Gallus gallus Sodium/potassium-transporting ATPase subunit alpha (ATP1A1)

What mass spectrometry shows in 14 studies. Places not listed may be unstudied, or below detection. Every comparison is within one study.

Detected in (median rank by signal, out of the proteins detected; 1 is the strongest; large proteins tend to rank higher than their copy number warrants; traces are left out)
* bursa of Fabricius (Gallus gallus with Reticuloendotheliosis virus); #32 of 5600 (1 study)
* brain; #46 of 6300 (1 study)
* embryonic fibroblasts; #80 of 2300 (1 study)
* egg vitelline membrane; #36 of 120 (1 study)
* DT40 cells; #340 of 5100 (2 studies, 180 to 500)
* midbrain; #400 of 5800 (1 study)
* DF-1 cells; #310 of 2800 (1 study)
* DF-1 cells (Gallus gallus with Infectious bursal disease virus); #340 of 2900 (1 study)
* chondrogenic micromass culture; #520 of 5900 (1 study)
* liver; #680 of 5300 (1 study)
* breast muscle; #570 of 1300 (1 study)

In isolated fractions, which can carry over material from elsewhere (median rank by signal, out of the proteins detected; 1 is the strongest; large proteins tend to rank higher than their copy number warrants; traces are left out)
* pectoralis major muscle, sarcoplasmic reticulum; #48 of 1700 (1 study)
* egg yolk, extracellular vesicles; #120 of 490 (1 study)

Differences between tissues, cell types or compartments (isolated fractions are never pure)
* migrasomes (collagen) vs cell body, in Gallus gallus embryo cells: 1.8x higher (n=3)
* migrasomes (trypsin) vs cell body, in Gallus gallus embryo cells: 1.7x higher (n=2)